Title: Drosophila melanogaster Dmel\CG5023 (GH21596p)

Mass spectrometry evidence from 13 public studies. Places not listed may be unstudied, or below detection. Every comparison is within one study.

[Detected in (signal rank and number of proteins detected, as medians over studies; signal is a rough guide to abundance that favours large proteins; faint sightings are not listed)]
prepupa: no. 92 of 6900 (1 study)
larva: no. 110 of 5100 (2 studies, 81 to 140)
whole body: no. 290 of 4300 (2 studies, 200 to 390)
female reproductive tract: no. 390 of 1700 (1 study)
head: no. 970 of 5300 (3 studies, 910 to 1100)
flight muscle: no. 650 of 2200 (1 study)
midgut: no. 870 of 1400 (3 studies, 640 to 1400)
testis: no. 2900 of 5700 (1 study)

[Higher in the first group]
salm knockdown vs wild type [indirect flight muscles of adult Drosophila melanogaster]: 7.5-fold (n=2)